# GUN4 – Tetrapyrrole-binding protein, chloroplastic in Arabidopsis thaliana

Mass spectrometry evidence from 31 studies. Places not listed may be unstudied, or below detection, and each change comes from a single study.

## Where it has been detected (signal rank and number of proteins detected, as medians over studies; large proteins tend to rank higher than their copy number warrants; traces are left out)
• rosette | #1200 of 3100 (4 studies, 670 to 1800)
• shoot | #1800 of 5200 (4 studies, 940 to 3300)
• whole plant | #1900 of 4800 (4 studies, 980 to 2600)
• seedling | #2100 of 4800 (12 studies, middle half 1800 to 2100)
• leaf | #1800 of 3100 (5 studies, 770 to 1900)

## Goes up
• whole seedlings of Arabidopsis thaliana Col-0 grown 3 days in the dark; 24 h white light vs 0 h (etiolated): 6.7-fold (n=3)
• whole seedlings of Arabidopsis thaliana Col-0 grown 3 days in the dark; 48 h white light vs 0 h (etiolated): 6.7-fold (n=3)
• whole seedlings of Arabidopsis thaliana Col-0 grown 3 days in the dark; 72 h white light vs 0 h (etiolated): 6.9-fold (n=3)
• whole seedlings of Arabidopsis thaliana Col-0 grown 3 days in the dark; 96 h white light vs 0 h (etiolated): 3.8-fold (n=3)
• shoots of Arabidopsis thaliana seedlings; 48 h phosphate resupply vs continued phosphate starvation: 3.8-fold (n=4)

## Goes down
• leaves of 28-day-old Arabidopsis thaliana plants; pNHP1 line vs wild type: 1.6-fold (n=3)
• leaves of 28-day-old Arabidopsis thaliana plants; pNHP2 line vs wild type: 1.8-fold (n=3)
• 3-day-old Arabidopsis thaliana seedlings; bpg2 mutant with heterozygous uS10c deletion vs wild type: 2.5-fold (n=3)
• 12-day-old Arabidopsis thaliana seedlings; snap33-1 mutant vs wild type: 1.5-fold (n=3)
• 15-day-old Arabidopsis thaliana Col-0 seedlings grown on MS agar with 1% sucrose; cycloheximide (24 h) vs no cycloheximide (24 h), wild type: 3.8-fold (n=5)
• whole Arabidopsis thaliana plants; var1-1 mutant vs wild type, under cold stress at 12 °C: 1.8-fold (n=3)
• Arabidopsis thaliana Col-0 plants; carbon starvation vs control with carbon: 3.8-fold (n=4)
• Arabidopsis thaliana Col-0 plants; nitrogen starvation vs control with nitrogen: 3.9-fold (n=4)
• Arabidopsis thaliana plants; carbon starvation vs control with carbon, in atg5 knockout: 42-fold (n=4)
• Arabidopsis thaliana plants; nitrogen starvation vs control with nitrogen, in atg5 knockout: 3.9-fold (n=4); this study has 3 more such comparisons